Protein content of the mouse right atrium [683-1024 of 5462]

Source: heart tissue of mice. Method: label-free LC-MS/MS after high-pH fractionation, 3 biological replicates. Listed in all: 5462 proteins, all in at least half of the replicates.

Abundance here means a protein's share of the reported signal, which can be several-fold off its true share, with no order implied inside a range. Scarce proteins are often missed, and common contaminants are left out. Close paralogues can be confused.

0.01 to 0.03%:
4-aminobutyrate aminotransferase, mitochondrial (Abat)
Mitochondrial potassium channel ATP-binding subunit (Abcb8)
sn-1-specific diacylglycerol lipase ABHD11 (Abhd11)
3-ketoacyl-CoA thiolase A, peroxisomal (Acaa1a/Acaa1b)
Acetyl-CoA carboxylase 2 (Acacb)
ATP citrate lyase (Acly)
Acyl-coenzyme A thioesterase 9, mitochondrial (Acot9/Acot10)
Alpha-centractin (Actr1a)
Actin-related protein 2 (Actr2)
Alpha-adducin (Add1)
Inactive ADP-ribosyltransferase ARH2 (Adprhl1)
AFG1-like ATPase (Afg1l)
Afamin (Afm)
aminoacyl tRNA synthetase complex-interacting multifunctional protein 1 (Aimp1)
Aflatoxin B1 aldehyde reductase member 2 (Akr7a2)
Fructose-bisphosphate aldolase C (Aldoc)
Aminopeptidase N (Anpep)
Annexin A3 (Anxa3)
Annexin A4 (Anxa4)
AP-2 complex subunit alpha-2 (Ap2a2)
AP-2 complex subunit mu (Ap2m1)
Apolipoprotein B-100 (Apob)
C->U-editing enzyme APOBEC-2 (Apobec2)
Coatomer subunit delta (Arcn1)
ADP-ribosylation factor 1 (Arf1/Arf3)
Rho GTPase activating protein 1 (Arhgap1)
Actin-related protein 2/3 complex subunit 1A (Arpc1a)
Actin-related protein 2/3 complex subunit 2 (Arpc2)
ADP-ribosyltransferase 3 (Art3)
Outer mitochondrial transmembrane helix translocase (Atad1)
ATPase family AAA domain-containing protein 3A (Atad3a)
Sodium/potassium-transporting ATPase subunit alpha-2 (Atp1a2)
ATP synthase F(0) complex subunit j, mitochondrial (Atp5mj)
ATP synthase F(0) complex subunit k, mitochondrial (Atp5mk)
V-type proton ATPase catalytic subunit A (Atp6v1a)
V-type proton ATPase subunit B, brain isoform (Atp6v1b2)
AU RNA binding protein/enoyl-coenzyme A hydratase (Auh)
B-cell receptor-associated protein 31 (Bcap31)
Branched-chain-amino-acid aminotransferase, mitochondrial (Bcat2)
branched chain ketoacid dehydrogenase E1, alpha polypeptide (Bckdha)
Bcl-2-like protein 13 (Bcl2l13)
Biglycan (Bgn)
Bleomycin hydrolase (Blmh)
Biliverdin reductase A (Blvra)
3'(2'),5'-bisphosphate nucleotidase 1 (Bpnt1)
Complement C5 (C5)
Complement component C8 alpha chain (C8a)
Complement component C8 beta chain (C8b)
caldesmon 1 (Cald1)
Calpain-1 catalytic subunit (Capn1)
Calpain small subunit 1 (Capns1)
F-actin-capping protein subunit beta (Capzb)
3-oxoacyl-[acyl-carrier-protein] reductase (Cbr4)
Coiled-coil domain-containing protein 141 (Ccdc141)
CCN family member 2 (Ccn2)
Cadherin-2 (Cdh2)
Complement factor D (Cfd)
Complement factor I (Cfi)
Chloride intracellular channel protein 1 (Clic1)
Clathrin light chain B (Cltb)
clustered mitochondria (cluA/CLU1) homolog (Cluh)
Cytosolic non-specific dipeptidase (Cndp2)
Cobl-like 1 (Cobll1)
collagen, type XIV, alpha 1 (Col14a1)
Collagen alpha-1(I) chain (Col1a1)
Collagen alpha-2(I) chain (Col1a2)
Catechol O-methyltransferase (Comt)
Coatomer subunit beta (Copb1)
Coatomer subunit beta' (Copb2)
Coatomer subunit gamma-1 (Copg1)
COP9 signalosome complex subunit 2 (Cops2)
Ubiquinone biosynthesis monooxygenase COQ6, mitochondrial (Coq6)
Coronin-1A (Coro1a)
Coronin-1C (Coro1c)
Cytochrome c oxidase subunit 6A1, mitochondrial (Cox6a1)
Cytochrome c oxidase subunit 6A2, mitochondrial (Cox6a2)
Cytochrome c oxidase subunit 7A2, mitochondrial (Cox7a2)
Cytochrome c oxidase subunit 7B, mitochondrial (Cox7b)
Cytochrome c oxidase subunit 7C, mitochondrial (Cox7c)
Quinone oxidoreductase (Cryz)
Cysteine and glycine-rich protein 1 (Csrp1)
Catenin alpha-3 (Ctnna3)
Catenin beta-1 (Ctnnb1)
Cathepsin B (Ctsb)
Src substrate cortactin (Cttn)
cullin 5 (Cul5)
Cytochrome b5 (Cyb5a)
Dystroglycan 1 (Dag1)
Putative hydrolase DDAH2 (Ddah2)
Dolichyl-diphosphooligosaccharide--protein glycosyltransferase 48 kDa subunit (Ddost)
Spliceosome RNA helicase Ddx39b (Ddx39b)
ATP-dependent RNA helicase DDX3Y (Ddx3y)
DEAD (Asp-Glu-Ala-Asp) box polypeptide 5 (Ddx5)
Dehydrogenase/reductase SDR family member 11 (Dhrs11)
DnaJ homolog subfamily A member 4 (Dnaja4)
Dipeptidase 1 (Dpep1)
Dipeptidyl peptidase 4 (Dpp4)
Desmoglein-2 (Dsg2)
Dual specificity protein phosphatase 3 (Dusp3)
Cytoplasmic dynein 1 light intermediate chain 1 (Dync1li1)
Dynein light chain 2, cytoplasmic (Dynll2)
Dysferlin (Dysf)
Enoyl-CoA delta isomerase 2 (Eci2)
Elongation factor 1-beta (Eef1b)
Epidermal growth factor receptor (Egfr)
Eukaryotic translation initiation factor 2 subunit 3, X-linked (Eif2s3x)
Eukaryotic translation initiation factor 3 subunit C (Eif3c)
Elongin-C (Eloc)
Echinoderm microtubule-associated protein-like 2 (Eml2)
Protein 4.2 (Epb42)
Endoplasmic reticulum resident protein 44 (Erp44)
Coagulation factor XIII A chain (F13a1)
Oxaloacetate tautomerase FAHD1, mitochondrial (Fahd1)
Fibulin-1 (Fbln1)
Fibulin-5 (Fbln5)
ferrochelatase (Fech)
Fermitin family homolog 3 (Fermt3)
Peptidyl-prolyl cis-trans isomerase FKBP3 (Fkbp3)
Fibronectin (Fn1)
RNA-binding protein FXR1 (Fxr1)
FYVE and coiled-coil domain-containing protein 1 (Fyco1)
Neutral alpha-glucosidase AB (Ganab)
Glycine--tRNA ligase (Gars1)
1,4-alpha-glucan-branching enzyme (Gbe1)
glutaryl-Coenzyme A dehydrogenase (Gcdh)
Guanine deaminase (Gda)
Rab GDP dissociation inhibitor alpha (Gdi1)
Golgi apparatus protein 1 (Glg1)
Glutaredoxin-3 (Glrx3)
kallikrein B, plasma 1 (Gm45753)
predicted pseudogene 5884 (Gm5884)
GMP reductase 1 (Gmpr)
Guanine nucleotide-binding protein G(I)/G(S)/G(T) subunit beta-1 (Gnb1)
Golgin subfamily A member 4 (Golga4)
golgi autoantigen, golgin subfamily b, macrogolgin 1 (Golgb1)
glycerol phosphate dehydrogenase 2, mitochondrial (Gpd2)
G protein pathway suppressor 1 (Gps1)
Glutathione peroxidase 3 (Gpx3)
Eukaryotic peptide chain release factor GTP-binding subunit ERF3A (Gspt1)
Glutathione S-transferase Mu 5 (Gstm5)
glycogenin (Gyg)
Histone H1.5 (H1-5)
H-2 class I histocompatibility antigen, Q10 alpha chain (H2-Q10)
hydroxyacyl glutathione hydrolase (Hagh)
Hydroxymethylglutaryl-CoA lyase, mitochondrial (Hmgcl)
heterogeneous nuclear ribonucleoprotein A/B (Hnrnpab)
Heterogeneous nuclear ribonucleoproteins C1/C2 (Hnrnpc)
Heterogeneous nuclear ribonucleoprotein D0 (Hnrnpd)
heterogeneous nuclear ribonucleoprotein H1 (Hnrnph1)
heterogeneous nuclear ribonucleoprotein L (Hnrnpl)
Haptoglobin (Hp)
heterochromatin protein 1, binding protein 3 (Hp1bp3)
histidine-rich glycoprotein (Hrg)
Peroxisomal multifunctional enzyme type 2 (Hsd17b4)
(3R)-3-hydroxyacyl-CoA dehydrogenase (Hsd17b8)
Heat shock protein beta-7 (Hspb7)
Heat shock protein 105 kDa (Hsph1)
Hypoxia up-regulated protein 1 (Hyou1)
Importin-5 (Ipo5)
Ras GTPase-activating-like protein IQGAP1 (Iqgap1)
Isochorismatase domain-containing protein 1 (Isoc1)
Integrin beta-3 (Itgb3)
Inter-alpha-trypsin inhibitor heavy chain H1 (Itih1)
Inosine triphosphate pyrophosphatase (Itpa)
Junctophilin-2 (Jph2)
lysyl-tRNA synthetase (Kars)
Kinesin-like protein KIF21A (Kif21a)
Keratin, type II cytoskeletal 8 (Krt8)
Trans-L-3-hydroxyproline dehydratase (L3hypdh)
Laminin subunit alpha-4 (Lama4)
LIM and senescent cell antigen-like domains 1 (Lims1)
Protein ERGIC-53 (Lman1)
Leucyl-cystinyl aminopeptidase (Lnpep)
Lipoprotein lipase (Lpl)
low density lipoprotein receptor-related protein 1 (Lrp1)
Alpha-2-macroglobulin receptor-associated protein (Lrpap1)
Latent-transforming growth factor beta-binding protein 4 (Ltbp4)
Mesencephalic astrocyte-derived neurotrophic factor (Manf)
Mitogen-activated protein kinase 3 (Mapk3)
Microtubule-associated protein RP/EB family member 1 (Mapre1)
Microtubule-associated protein RP/EB family member 2 (Mapre2)
NADP-dependent malic enzyme (Me1)
NADP-dependent malic enzyme, mitochondrial (Me3)
Mitofusin-1 (Mfn1)
Mitochondrial pyruvate carrier 1 (Mpc1)
Mitochondrial pyruvate carrier 2 (Mpc2)
Mannose-6-phosphate isomerase (Mpi)
55 kDa erythrocyte membrane protein (Mpp1)
Mitochondrial peptide methionine sulfoxide reductase (Msra)
Methionine-R-sulfoxide reductase B2, mitochondrial (Msrb2)
S-methyl-5'-thioadenosine phosphorylase (Mtap)
C-1-tetrahydrofolate synthase, cytoplasmic (Mthfd1)
Metaxin-2 (Mtx2)
Myosin light polypeptide 6 (Myl6)
Myopalladin (Mypn)
Nucleosome assembly protein 1-like 4 (Nap1l4)
NAD(P)H-hydrate epimerase (Naxe)
Neutral cholesterol ester hydrolase 1 (Nceh1)
NADH dehydrogenase [ubiquinone] 1 beta subcomplex subunit 11, mitochondrial (Ndufb11)
NADH dehydrogenase [ubiquinone] 1 beta subcomplex subunit 8, mitochondrial (Ndufb8)
neurofilament, medium polypeptide (Nefm)
Nexilin (Nexn)
Cysteine desulfurase (Nfs1)
Non-POU domain-containing octamer-binding protein (Nono)
Nuclear protein localization protein 4 homolog (Nploc4)
Atrial natriuretic peptide receptor 3 (Npr3)
Vesicle-fusing ATPase (Nsf)
Nuclear migration protein nudC (Nudc)
Nuclear pore complex protein Nup133 (Nup133)
Nuclear transport factor 2 (Nutf2)
OCIA domain-containing protein 1 (Ociad1)
Obg-like ATPase 1 (Ola1)
5-oxoprolinase (Oplah)
Ubiquitin thioesterase OTUB1 (Otub1)
Protein kinase C and casein kinase substrate in neurons protein 2 (Pacsin2)
Platelet-activating factor acetylhydrolase IB subunit beta (Pafah1b1)
PALM2-AKAP2 fusion protein (Pakap)
Palladin (Palld)
[Pyruvate dehydrogenase (acetyl-transferring)] kinase isozyme 1, mitochondrial (Pdk1)
[Pyruvate dehydrogenase (acetyl-transferring)] kinase isozyme 4, mitochondrial (Pdk4)
PDZ and LIM domain protein 1 (Pdlim1)
PDZ and LIM domain protein 3 (Pdlim3)
Platelet endothelial cell adhesion molecule (Pecam1)
Platelet factor 4 (Pf4)
ATP-dependent 6-phosphofructokinase, platelet type (Pfkp)
Glycerol-3-phosphate phosphatase (Pgp)
Phosphate-regulating neutral endopeptidase PHEX (Phex)
14 kDa phosphohistidine phosphatase (Phpt1)
Phosphatidylinositol-binding clathrin assembly protein (Picalm)
Perilipin-3 (Plin3)
Pyridoxal phosphate homeostasis protein (Plpbp)
Mitochondrial-processing peptidase subunit beta (Pmpcb)
Inorganic pyrophosphatase (Ppa1)
Peptidyl-prolyl cis-trans isomerase B (Ppib)
Peptidyl-prolyl cis-trans isomerase D (Ppid)
protein phosphatase 1, regulatory (inhibitor) subunit 12B (Ppp1r12b)
Protein phosphatase 1 regulatory subunit 3A (Ppp1r3a)
Serine/threonine-protein phosphatase 2A catalytic subunit alpha isoform (Ppp2ca)
Prolyl endopeptidase (Prep)
cAMP-dependent protein kinase catalytic subunit alpha (Prkaca)
protein kinase, cAMP dependent regulatory, type II alpha (Prkar2a)
Proteasome subunit alpha type-3 (Psma3)
Proteasome subunit alpha type-4 (Psma4)
Proteasome subunit alpha type-5 (Psma5)
Proteasome subunit alpha type-6 (Psma6)
Proteasome subunit beta type-1 (Psmb1)
26S proteasome non-ATPase regulatory subunit 12 (Psmd12)
26S proteasome non-ATPase regulatory subunit 13 (Psmd13)
26S proteasome non-ATPase regulatory subunit 4 (Psmd4)
26S proteasome non-ATPase regulatory subunit 7 (Psmd7)
Proteasome activator complex subunit 2 (Psme2)
Prostaglandin E synthase 2 (Ptges2)
Prostaglandin reductase 2 (Ptgr2)
Prostaglandin reductase-3 (Ptgr3)
Parathymosin (Ptms)
Transcriptional activator protein Pur-alpha (Pura)
Glutamine--tRNA ligase (Qars1)
Dihydropteridine reductase (Qdpr)
Ras-related protein Rab-10 (Rab10)
Ras-related protein Rab-11B (Rab11b/Rab11a)
Ras-related protein Rab-1B (Rab1b)
Ras-related protein Rab-21 (Rab21)
Ras-related protein Rab-2A (Rab2a)
Ran-specific GTPase-activating protein (Ranbp1)
Arginine--tRNA ligase, cytoplasmic (Rars1)
Retinol-binding protein 1 (Rbp1)
regulator of G-protein signaling 6 (Rgs6)
Regulator of microtubule dynamics protein 1 (Rmdn1)
Rho-associated coiled-coil containing protein kinase 2 (Rock2)
Large ribosomal subunit protein eL15 (Rpl15)
ribosomal protein L18 (Rpl18)
Large ribosomal subunit protein eL19 (Rpl19)
Large ribosomal subunit protein uL14 (Rpl23)
Large ribosomal subunit protein eL24 (Rpl24)
Large ribosomal subunit protein uL24 (Rpl26)
Large ribosomal subunit protein eL27 (Rpl27)
Large ribosomal subunit protein uL15 (Rpl27a)
Large ribosomal subunit protein eL28 (Rpl28)
Large ribosomal subunit protein eL29 (Rpl29)
Large ribosomal subunit protein eL30 (Rpl30)
Large ribosomal subunit protein eL32 (Rpl32)
Large ribosomal subunit protein eL34 (Rpl34)
Large ribosomal subunit protein P1 (Rplp1)
Small ribosomal subunit protein eS10 (Rps10)
Small ribosomal subunit protein uS17 (Rps11)
Small ribosomal subunit protein uS11 (Rps14)
Small ribosomal subunit protein uS8 (Rps15a)
Small ribosomal subunit protein eS17 (Rps17)
Small ribosomal subunit protein eS25 (Rps25)
Small ribosomal subunit protein eS26 (Rps26)
Small ribosomal subunit protein eS28 (Rps28)
Small ribosomal subunit protein eS6 (Rps6)
Small ribosomal subunit protein eS7 (Rps7)
Ras-related protein R-Ras (Rras)
Ras suppressor protein 1 (Rsu1)
Reticulon-4 (Rtn4)
reticulon 4 interacting protein 1 (Rtn4ip1)
RNA transcription, translation and transport factor protein (RTRAF)
Protein S100-A6 (S100a6)
Phosphatidylinositol-3-phosphatase SAC1 (Sacm1l)
Vesicle-trafficking protein SEC22b (Sec22b)
Protein transport protein Sec23A (Sec23a)
Septin-2 (Septin2)
SERPINE1 mRNA-binding protein 1 (Serbp1)
Alpha-2-antiplasmin (Serpinf2)
Alpha-sarcoglycan (Sgca)
Beta-sarcoglycan (Sgcb)
Delta-sarcoglycan (Sgcd)
Serine hydroxymethyltransferase, mitochondrial (Shmt2)
NAD-dependent protein deacylase sirtuin-5, mitochondrial (Sirt5)
Mitochondrial carnitine/acylcarnitine carrier protein (Slc25a20)
E3 ubiquitin-protein ligase SMURF1 (Smurf1)
Alpha-1-syntrophin (Snta1)
sorting nexin 3 (Snx3)
Sorcin (Sri)
Signal transducer and activator of transcription 3 (Stat3)
Signal transducer and activator of transcription 5B (Stat5b)
Serine-threonine kinase receptor-associated protein (Strap)
Small ubiquitin-related modifier 2 (Sumo2)
Sulfite oxidase, mitochondrial (Suox)
Heterogeneous nuclear ribonucleoprotein Q (Syncrip)
Synaptopodin 2-like protein (Synpo2l)
Translational activator of cytochrome c oxidase 1 (Taco1)
Mitochondrial import inner membrane translocase subunit TIM44 (Timm44)
Mitochondrial import inner membrane translocase subunit Tim9 (Timm9)
Transmembrane emp24 domain-containing protein 10 (Tmed10)
Mitochondrial import receptor subunit TOM70 (Tomm70)
tropomyosin 3, related sequence 7 (Tpm3-rs7)
Tripeptidyl-peptidase 2 (Tpp2)
Nucleoprotein TPR (Tpr)
Elongation factor Ts, mitochondrial (Tsfm)
Tubulin beta-1 chain (Tubb1)
thioredoxin-like 1 (Txnl1)
Thioredoxin reductase 1, cytoplasmic (Txnrd1)
thioredoxin reductase 2 (Txnrd2)
UDP-glucose:glycoprotein glucosyltransferase 1 (Uggt1)
General vesicular transport factor p115 (Uso1)
Ubiquitin carboxyl-terminal hydrolase 14 (Usp14)
Tryptophan--tRNA ligase, cytoplasmic (Wars1)
Xanthine dehydrogenase/oxidase (Xdh)
Tyrosine--tRNA ligase, cytoplasmic (Yars1)
Zyxin (Zyx)